# FSBP (Fibrinogen silencer-binding protein), Homo sapiens

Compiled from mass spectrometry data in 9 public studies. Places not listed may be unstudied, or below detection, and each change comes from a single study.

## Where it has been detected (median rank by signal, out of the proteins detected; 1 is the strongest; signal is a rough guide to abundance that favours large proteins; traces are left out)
- AsPC-1 cells | no. 2200 of 6700 (1 study)
- Panc 10.05 cells | no. 3000 of 5500 (1 study)

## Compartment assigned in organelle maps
- nucleus | NCI-H727 cells

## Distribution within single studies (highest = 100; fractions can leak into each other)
- AsPC-1 cells 100, Panc 10.05 cells 50, PANC-1 cells 2, MIA PaCa-2 cells 1
- fractions of neural stem cells: nucleus 100, whole 29, cytosol 10

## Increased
- embryoid bodies differentiated from human H9 embryonic stem cells vs human H9 embryonic stem cells | embryoid body differentiation vs undifferentiated stem cells | 1.5x (n=3)

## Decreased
- human Ff-I01 iPSCs differentiated into hepatocyte-like cells in 2D culture | day 4 of differentiation vs day 0 iPSCs | 2.1x (n=2)
- human Ff-I01 iPSCs differentiated into hepatocyte-like cells in 2D culture | day 7 of differentiation vs day 0 iPSCs | 2.5x (n=3)
- human Ff-I01 iPSCs differentiated into hepatocyte-like cells in 2D culture | day 9 of differentiation vs day 0 iPSCs | 3x (n=3)
- human Ff-I01 iPSCs differentiated into hepatocyte-like cells in 2D culture | day 11 of differentiation vs day 0 iPSCs | 3.8x (n=3); this study has 3 more such comparisons
- human induced pluripotent stem cell-derived retinal pigment epithelium monolayers | 12 h after enzymatic dissociation vs undissociated monolayer | 1.6x (n=3)
- human induced pluripotent stem cell-derived retinal pigment epithelium monolayers | 48 h after enzymatic dissociation vs undissociated monolayer | 2.3x (n=3)

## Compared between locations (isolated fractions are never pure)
- Homo sapiens CD4+ T cells | nucleus vs cytosol, resting cells | 7.8x higher (n=3)
- human neural stem cells | nucleus vs whole cell input | 3.1x higher (n=4)
- human neural stem cells | nucleus vs cytosol | 10x higher (n=4)

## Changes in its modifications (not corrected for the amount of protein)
- S193 phosphorylation (O95073): human ML-1 cells | 10% serum (10 min) vs untreated | 32x lower (n=4)
- S221 phosphorylation (O95073): human pluripotent stem cells differentiating into cerebral organoids | 4 days vs 0 min of differentiation | 1.5x higher (n=4)